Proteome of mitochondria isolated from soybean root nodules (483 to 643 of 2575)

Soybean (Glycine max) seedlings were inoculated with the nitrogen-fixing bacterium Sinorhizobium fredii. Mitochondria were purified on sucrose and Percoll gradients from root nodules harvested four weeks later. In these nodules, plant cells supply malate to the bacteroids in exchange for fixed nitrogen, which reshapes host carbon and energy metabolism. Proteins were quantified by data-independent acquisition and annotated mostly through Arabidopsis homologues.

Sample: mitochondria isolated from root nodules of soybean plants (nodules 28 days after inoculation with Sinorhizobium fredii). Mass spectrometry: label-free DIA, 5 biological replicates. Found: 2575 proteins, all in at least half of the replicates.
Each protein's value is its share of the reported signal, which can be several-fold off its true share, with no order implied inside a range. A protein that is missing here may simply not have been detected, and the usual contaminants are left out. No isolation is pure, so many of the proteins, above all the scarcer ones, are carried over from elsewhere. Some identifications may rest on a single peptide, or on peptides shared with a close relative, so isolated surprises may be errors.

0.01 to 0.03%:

| symbol | protein | organism | annotated in |
| --- | --- | --- | --- |
| 4CLL5 | Peroxisomal OPC-8:0-CoA ligase 1 | Arabidopsis thaliana | peroxisome |
| AAE13 | Malonate--CoA ligase | Arabidopsis thaliana | cytoplasm and nucleus |
| ABC1 | Protein ABC transporter 1, mitochondrial | Arabidopsis thaliana | mitochondrion |
| ABCB21 | ABC transporter B family member 21 | Arabidopsis thaliana | membrane |
| ABCB28 | ABC transporter B family member 28 | Arabidopsis thaliana | membrane |
| ACS | Acetyl-coenzyme A synthetase, chloroplastic/glyoxysomal | Arabidopsis thaliana | plastid and chloroplast |
| ACX4 | Acyl-coenzyme A oxidase 4, peroxisomal | Arabidopsis thaliana | glyoxysome and peroxisome |
| ADK | Adenylate kinase 1, chloroplastic | Arabidopsis thaliana | plastid and chloroplast |
| AG118 | Acetylornithine aminotransferase, mitochondrial | Alnus glutinosa | mitochondrion |
| AKR1 | Probable aldo-keto reductase 1 | Glycine max |  |
| ALDC | Fructose-bisphosphate aldolase, cytoplasmic isozyme | Cicer arietinum | cytoplasm |
| ALDH3H1 | Aldehyde dehydrogenase family 3 member H1 | Arabidopsis thaliana |  |
| AOC | Allene oxide cyclase, chloroplastic | Oryza sativa | plastid and chloroplast |
| ARG2 | Indole-3-acetic acid-induced protein ARG2 | Vigna radiata |  |
| At1g22280 | Probable protein phosphatase 2C 9 | Arabidopsis thaliana | nucleus |
| At1g22800 | Putative methyltransferase At1g22800, mitochondrial | Arabidopsis thaliana | mitochondrion |
| At2g19490 | DNA repair protein recA homolog 3, mitochondrial | Arabidopsis thaliana | mitochondrion |
| At2g24580 | Probable sarcosine oxidase | Arabidopsis thaliana |  |
| At2g25830 | Probable transcriptional regulatory protein At2g25830 | Arabidopsis thaliana |  |
| At2g39960 | Signal peptidase complex subunit 2 | Arabidopsis thaliana | endoplasmic reticulum |
| At2g40090 | Putative ABC1 protein At2g40090 | Arabidopsis thaliana |  |
| At3g08860 | Alanine--glyoxylate aminotransferase 2 homolog 3, mitochondrial | Arabidopsis thaliana | mitochondrion |
| At3g12390 | Nascent polypeptide-associated complex subunit alpha-like protein 1 | Arabidopsis thaliana |  |
| At3g12800 | Peroxisomal 2,4-dienoyl-CoA reductase [(3E)-enoyl-CoA-producing] | Arabidopsis thaliana | peroxisome |
| At4g13200 | Uncharacterized protein At4g13200, chloroplastic | Arabidopsis thaliana | plastid and chloroplast |
| At4g26910 | Dihydrolipoyllysine-residue succinyltransferase component of 2-oxoglutarate dehydrogenase complex 2, mitochondrial | Arabidopsis thaliana | mitochondrion |
| At4g31810 | Small ribosomal subunit protein mS47 | Arabidopsis thaliana | mitochondrion |
| At4g38150 | Pentatricopeptide repeat-containing protein At4g38150 | Arabidopsis thaliana |  |
| At5g16150 | Plastidic glucose transporter 4 | Arabidopsis thaliana | plastid and chloroplast |
| At5g48970 | Mitochondrial thiamine diphosphate carrier 2 | Arabidopsis thaliana | mitochondrion |
| At5g56730 | Zinc protease PQQL-like | Arabidopsis thaliana |  |
| CARB | Carbamoyl phosphate synthase arginine-specific large chain, chloroplastic | Arabidopsis thaliana | plastid and chloroplast |
| CCR1 | Cinnamoyl-CoA reductase 1 | Arabidopsis thaliana |  |
| COQ5 | 2-methoxy-6-polyprenyl-1,4-benzoquinol methylase, mitochondrial | Oryza sativa | mitochondrion |
| CPN10-1 | 10 kDa chaperonin 1, chloroplastic | Arabidopsis thaliana | plastid and chloroplast |
| CRWN4 | Protein CROWDED NUCLEI 4 | Arabidopsis thaliana | nucleus and nucleoplasm |
| Cyp1 | Peptidyl-prolyl cis-trans isomerase 1 | Glycine max | cytoplasm |
| CYP71D11 | Cytochrome P450 71D11 | Lotus japonicus |  |
| CYTB5-E | Cytochrome b5 isoform E | Arabidopsis thaliana | cell membrane and endoplasmic reticulum |
| DEGP14 | Putative protease Do-like 14 | Arabidopsis thaliana |  |
| DHAD | Dihydroxy-acid dehydratase, chloroplastic | Arabidopsis thaliana | plastid and chloroplast |
| DHS2 | Phospho-2-dehydro-3-deoxyheptonate aldolase 2, chloroplastic | Arabidopsis thaliana | plastid and chloroplast |
| DLD | D-lactate dehydrogenase [cytochrome], mitochondrial | Arabidopsis thaliana | mitochondrion |
| ECH2 | Enoyl-CoA hydratase 2, peroxisomal | Arabidopsis thaliana | peroxisome |
| EMB1144 | Chorismate synthase, chloroplastic | Arabidopsis thaliana | plastid and chloroplast |
| FLA13 | Fasciclin-like arabinogalactan protein 13 | Arabidopsis thaliana | cell membrane |
| GAPN | NADP-dependent glyceraldehyde-3-phosphate dehydrogenase | Pisum sativum | cytoplasm |
| GR | Glutathione reductase, chloroplastic | Glycine max | plastid and chloroplast |
| GRP-2 | Glycine-rich protein 2 | Nicotiana sylvestris |  |
| GRXS15 | Monothiol glutaredoxin-S15, mitochondrial | Arabidopsis thaliana | mitochondrion |
| HEMH | Ferrochelatase-2, chloroplastic | Cucumis sativus | plastid and chloroplast |
| IFS2 | 2-hydroxyisoflavanone synthase | Glycine max | endoplasmic reticulum and microsome membrane |
| IIL1 | 3-isopropylmalate dehydratase large subunit, chloroplastic | Arabidopsis thaliana | plastid and chloroplast |
| ILR3 | Transcription factor ILR3 | Arabidopsis thaliana | nucleus |
| IPMS2 | 2-isopropylmalate synthase 2, chloroplastic | Arabidopsis thaliana | plastid and chloroplast |
| KAB1 | Probable voltage-gated potassium channel subunit beta | Arabidopsis thaliana |  |
| LB2 | Leghemoglobin 2 | Glycine max | cytoplasm and cytosol |
| LB4 | Leghemoglobin 4 | Glycine max | cytoplasm and cytosol |
| LOX1.4 | Seed linoleate 9S-lipoxygenase | Glycine max | cytoplasm |
| MFDR | NADPH:adrenodoxin oxidoreductase, mitochondrial | Arabidopsis thaliana | mitochondrion |
| MTPC4 | Metal tolerance protein C4 | Arabidopsis thaliana | vacuole |
| NAGS2 | Probable amino-acid acetyltransferase NAGS2, chloroplastic | Arabidopsis thaliana | plastid and chloroplast |
| NDB1 | External alternative NAD(P)H-ubiquinone oxidoreductase B1, mitochondrial | Solanum tuberosum | mitochondrion and peroxisome |
| O04057 | Aspartic proteinase | Cucurbita pepo | vacuole |
| O22552 | V-type proton ATPase 16 kDa proteolipid subunit | Vigna radiata | vacuole |
| O81155 | Cysteine synthase, chloroplastic/chromoplastic | Solanum tuberosum | plastid and chloroplast |
| OEP80 | Outer envelope protein 80, chloroplastic | Arabidopsis thaliana | plastid and chloroplast |
| OM64 | Outer envelope protein 64, mitochondrial | Arabidopsis thaliana | mitochondrion |
| OSB2 | Protein OSB2, chloroplastic | Arabidopsis thaliana | plastid and chloroplast |
| OXA1 | Mitochondrial inner membrane protein OXA1 | Arabidopsis thaliana | mitochondrion |
| P04771 | Glutamine synthetase PR-2 | Phaseolus vulgaris | cytoplasm |
| P12886 | Alcohol dehydrogenase 1 | Pisum sativum | cytoplasm |
| P50346 | Large ribosomal subunit protein uL10 | Glycine max |  |
| P93447 | Elongation factor 1-delta | Spuriopimpinella brachycarpa |  |
| PAT1 | Anthranilate phosphoribosyltransferase, chloroplastic | Arabidopsis thaliana | plastid and chloroplast |
| PCMP-H66 | Pentatricopeptide repeat-containing protein At2g15690, mitochondrial | Arabidopsis thaliana | mitochondrion |
| PDIL2-3 | Protein disulfide isomerase-like 2-3 | Oryza sativa | endoplasmic reticulum |
| PDR1 | Pleiotropic drug resistance protein 1 | Nicotiana tabacum | membrane |
| PECT1 | Ethanolamine-phosphate cytidylyltransferase | Arabidopsis thaliana | mitochondrion |
| PER12 | Peroxidase 12 | Arabidopsis thaliana | secreted and vacuole |
| PGM1 | Phosphoglucomutase, cytoplasmic | Pisum sativum | cytoplasm |
| PKP2 | Plastidial pyruvate kinase 2 | Arabidopsis thaliana | plastid and chloroplast |
| PLAT2 | PLAT domain-containing protein 2 | Arabidopsis thaliana | endoplasmic reticulum |
| PPC1 | Phosphoenolpyruvate carboxylase | Glycine max | cytoplasm |
| PPOX1 | Protoporphyrinogen oxidase 1, chloroplastic | Arabidopsis thaliana | plastid and chloroplast |
| PYD1 | Dihydropyrimidine dehydrogenase (NADP(+)), chloroplastic | Arabidopsis thaliana | plastid and chloroplast |
| Q1SU99 | Probable histone H2B.3 | Medicago truncatula | nucleus and chromosome |
| Q6WAU0 | (+)-pulegone reductase | Mentha piperita | cytoplasm |
| Q8GTE3 | Small ribosomal subunit protein eS1 | Cicer arietinum | cytoplasm |
| R1 | Alpha-glucan water dikinase, chloroplastic | Citrus reticulata | plastid and chloroplast |
| RABB1C | Ras-related protein RABB1c | Arabidopsis thaliana | cell membrane |
| RABE1C | Ras-related protein RABE1c | Arabidopsis thaliana | Golgi and cell membrane |
| RABH1E | Ras-related protein RABH1e | Arabidopsis thaliana | Golgi |
| RAD52-1 | DNA repair RAD52-like protein 1, mitochondrial | Arabidopsis thaliana | mitochondrion and nucleus |
| RBG7 | Glycine-rich RNA-binding protein 7 | Arabidopsis thaliana | cytoplasm and nucleus |
| RER3 | Protein RETICULATA-RELATED 3, chloroplastic | Arabidopsis thaliana | plastid and chloroplast |
| RGGA | RGG repeats nuclear RNA binding protein A | Arabidopsis thaliana | cytoplasm and perinuclear region |
| RH37 | DEAD-box ATP-dependent RNA helicase 37 | Arabidopsis thaliana |  |
| RHN1 | Ras-related protein RHN1 | Nicotiana plumbaginifolia | cell membrane |
| rpl1 | Large ribosomal subunit protein uL1c | Porphyra purpurea | plastid and chloroplast |
| rpl11 | Large ribosomal subunit protein uL11c | Guillardia theta | plastid and chloroplast |
| RPL12 | Large ribosomal subunit protein bL12c | Spinacia oleracea | plastid and chloroplast |
| rpl12 | Large ribosomal subunit protein bL12c | Trieres chinensis | plastid and chloroplast |
| RPL12-2 | Large ribosomal subunit protein bL12c | Oryza sativa | plastid and chloroplast |
| RPL12C | Large ribosomal subunit protein bL12cx | Arabidopsis thaliana | plastid and chloroplast |
| RPL18 | Large ribosomal subunit protein uL18c | Oryza sativa | plastid and chloroplast |
| RPL27 | Large ribosomal subunit protein bL27c | Nicotiana tabacum | plastid and chloroplast |
| RPL31 | Large ribosomal subunit protein eL31 | Nicotiana glutinosa |  |
| RPL35 | Large ribosomal subunit protein uL29 | Euphorbia esula |  |
| rpl4 | Large ribosomal subunit protein uL4c | Porphyra purpurea | plastid and chloroplast |
| rpl9 | Large ribosomal subunit protein bL9c | Pyropia yezoensis | plastid and chloroplast |
| RPS15AA | Small ribosomal subunit protein uS8z/uS8w | Arabidopsis thaliana | cytoplasm |
| rps17 | Small ribosomal subunit protein uS17c | Trieres chinensis | plastid and chloroplast |
| rps18 | Small ribosomal subunit protein bS18c | Chlorella vulgaris | plastid and chloroplast |
| RPS24A | Small ribosomal subunit protein eS24z | Arabidopsis thaliana |  |
| RPS2D | Small ribosomal subunit protein uS5w | Arabidopsis thaliana |  |
| RPS30A | Small ribosomal subunit protein eS30z/eS30y/eS30x | Arabidopsis thaliana |  |
| RPS5 | Small ribosomal subunit protein uS7 | Cicer arietinum |  |
| RPS7 | Small ribosomal subunit protein eS7 | Brassica oleracea |  |
| RPS8 | Small ribosomal subunit protein eS8 | Prunus armeniaca |  |
| RRF | Ribosome-recycling factor, chloroplastic | Daucus carota | plastid and chloroplast |
| RTNLB2 | Reticulon-like protein B2 | Arabidopsis thaliana | endoplasmic reticulum |
| S-ACP-DES6 | Stearoyl-[acyl-carrier-protein] 9-desaturase 6, chloroplastic | Arabidopsis thaliana | plastid and chloroplast |
| SAMS | S-adenosylmethionine synthase | Medicago sativa | cytoplasm |
| SBT1.2 | Subtilisin-like protease SBT1.2 | Arabidopsis thaliana | secreted and extracellular space |
| SCT | Spermidine coumaroyl-CoA acyltransferase | Arabidopsis thaliana |  |
| SD17 | Receptor-like serine/threonine-protein kinase SD1-7 | Arabidopsis thaliana | cell membrane |
| SEOB | Protein SIEVE ELEMENT OCCLUSION B | Arabidopsis thaliana |  |
| SHM4 | Serine hydroxymethyltransferase 4 | Arabidopsis thaliana | cytoplasm |
| SKU5 | Monocopper oxidase-like protein SKU5 | Arabidopsis thaliana | secreted and cell wall |
| SMT2 | 24-methylenesterol C-methyltransferase 2 | Arabidopsis thaliana |  |
| STY17 | Serine/threonine-protein kinase STY17 | Arabidopsis thaliana | cytoplasm and cytosol |
| SYNO | Asparagine--tRNA ligase, chloroplastic/mitochondrial | Arabidopsis thaliana | plastid and chloroplast |
| TGA4 | Transcription factor TGA4 | Arabidopsis thaliana | nucleus |
| TGD2 | Protein TRIGALACTOSYLDIACYLGLYCEROL 2, chloroplastic | Arabidopsis thaliana | plastid and chloroplast |
| TIM10 | Mitochondrial import inner membrane translocase subunit TIM10 | Arabidopsis thaliana | mitochondrion |
| TIM23-3 | Mitochondrial import inner membrane translocase subunit TIM23-3 | Arabidopsis thaliana | mitochondrion |
| TOC159 | Translocase of chloroplast 159, chloroplastic | Arabidopsis thaliana | plastid and chloroplast |
| TOP3A | DNA topoisomerase 3-alpha | Oryza sativa |  |
| TPP2 | Probable thylakoidal processing peptidase 2, chloroplastic | Arabidopsis thaliana | plastid and chloroplast |
| TUBB | Tubulin beta chain | Cicer arietinum | cytoplasm and cytoskeleton |
| TUFA | Elongation factor Tu, chloroplastic | Glycine max | plastid and chloroplast |
| TYW1 | S-adenosyl-L-methionine-dependent tRNA 4-demethylwyosine synthase | Arabidopsis thaliana |  |
| UCC3 | Uclacyanin-3 | Arabidopsis thaliana | cell membrane |
| UGLYAH | (S)-ureidoglycine aminohydrolase | Arabidopsis thaliana | endoplasmic reticulum |
| UPP | Uracil phosphoribosyltransferase | Nicotiana tabacum |  |
| UXS2 | UDP-glucuronic acid decarboxylase 2 | Arabidopsis thaliana | Golgi |
| VHA-a3 | V-type proton ATPase subunit a3 | Arabidopsis thaliana | vacuole |
| VHA-d2 | V-type proton ATPase subunit d2 | Arabidopsis thaliana | vacuole |
| YMF19 | Putative ATP synthase protein YMF19 | Helianthus annuus | mitochondrion |
| YRPS3 | Small ribosomal subunit protein uS3m | Petunia hybrida | mitochondrion |

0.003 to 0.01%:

| gene or accession | protein name | matched species | annotated in |
| --- | --- | --- | --- |
| ABCG36 | ABC transporter G family member 36 | Arabidopsis thaliana | cell membrane and Golgi |
| ALDH12A1 | Delta-1-pyrroline-5-carboxylate dehydrogenase 12A1, mitochondrial | Arabidopsis thaliana | mitochondrion |
| At2g21160 | Translocon-associated protein subunit alpha | Arabidopsis thaliana | endoplasmic reticulum |
| CCD1 | Carotenoid 9,10(9',10')-cleavage dioxygenase 1 | Phaseolus vulgaris |  |
| FTSZ2-1 | Cell division protein FtsZ homolog 2-1, chloroplastic | Arabidopsis thaliana | plastid and chloroplast |
| MD1 | Malate dehydrogenase | Nicotiana tabacum | cytoplasm |
| O04104 | Uricase-2 isozyme 2 | Glycine max | peroxisome |
| RCOM_0855130 | Translation factor GUF1 homolog, mitochondrial | Ricinus communis | mitochondrion |
| RH26 | DEAD-box ATP-dependent RNA helicase 26 | Arabidopsis thaliana |  |
| TBL2 | Protein trichome birefringence-like 2 | Arabidopsis thaliana | membrane |